Muscarinic acetylcholine receptor M3 (CHRM3), Homo sapiens

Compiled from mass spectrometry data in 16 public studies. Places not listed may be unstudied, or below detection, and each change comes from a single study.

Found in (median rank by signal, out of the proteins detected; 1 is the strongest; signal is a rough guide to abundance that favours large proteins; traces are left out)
medulloblastoma | no. 4700 of 8200 (1 study)
medulloblastoma tumor | no. 4700 of 8300 (1 study)
KCNR cells | no. 5200 of 8700 (1 study)
Mast97 cells | no. 5400 of 8700 (1 study)
prefrontal cortex | no. 5800 of 8500 (1 study)
LP-1 cells | no. 5600 of 8100 (1 study)
OPM-2 cells | no. 5600 of 8100 (1 study)
MAST109 cells | no. 6000 of 8700 (1 study)

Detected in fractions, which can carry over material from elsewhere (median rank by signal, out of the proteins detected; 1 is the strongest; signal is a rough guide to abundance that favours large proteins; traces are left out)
RPMI 8226 cells, cell surface | no. 560 of 3400 (1 study)
myeloma plasma cells, cell surface | no. 600 of 2000 (1 study)
MM.1S cells, cell surface | no. 750 of 2900 (1 study)

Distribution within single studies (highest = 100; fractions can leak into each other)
MDA-MB-157 cells 100, T47D cells 83, HCC38 cells 47, BT-20 cells 34, down to CAL-51 cells 15

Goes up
10-week cortical organoids differentiated from human induced pluripotent stem cells vs human induced pluripotent stem cells (UCLiOO017-A-1 line) | cortical organoids (IDMA medium) vs undifferentiated iPSCs | quantified only in IDMA organoid (n=3)
10-week cortical organoids differentiated from human induced pluripotent stem cells vs human induced pluripotent stem cells (UCLiOO017-A-1 line) | cortical organoids (BrainPhys medium) vs undifferentiated iPSCs | quantified only in BrainPhys organoid (n=3)
human GSC456 glioblastoma stem cells | YRDC knockdown vs control knockdown, both in high threonine medium | 1.8x (n=4)
human PC3 prostate cancer cells vs human RWPE-1 benign prostate epithelial cells | PC3 prostate cancer cells vs benign RWPE-1 cells, both in MEM | quantified only in PC3 (n=3)
human SH-SY5Y neuroblastoma cells | differentiated vs undifferentiated, wild type | quantified only in Diff WT (n=3)
human SH-SY5Y neuroblastoma cells | FT671 vs DMSO, undifferentiated | quantified only in Undiff FT671 (n=3)
human SH-SY5Y neuroblastoma cells | differentiation for 10 days vs undifferentiated, wild type | 1.5x (n=3)
human U251 glioblastoma cells under continuous temozolomide treatment | temozolomide for 6 days vs untreated | 1.8x (n=5)
human U251 glioblastoma cells under continuous temozolomide treatment | temozolomide for 13 days vs untreated | 1.6x (n=5)

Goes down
human NCI-H929 multiple myeloma cells | KANSL2 overexpression vs empty-vector control | 1.3x (n=4)
human SH-SY5Y neuroblastoma cells | heterozygous USP7 knockout vs wild type, differentiated | 3.4x (n=3)

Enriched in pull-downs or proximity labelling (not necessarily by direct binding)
streptavidin pull-downs from patient-derived glioblastoma culture U3047MG | endocytosed biotinylated capture vs control capture, hypoxia | quantified only in Endocytosed hypoxia (n=3)

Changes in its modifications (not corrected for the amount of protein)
S366 phosphorylation (P20309): human ML-1 cells | 10% serum (10 min) vs untreated | 2.2x lower (n=4)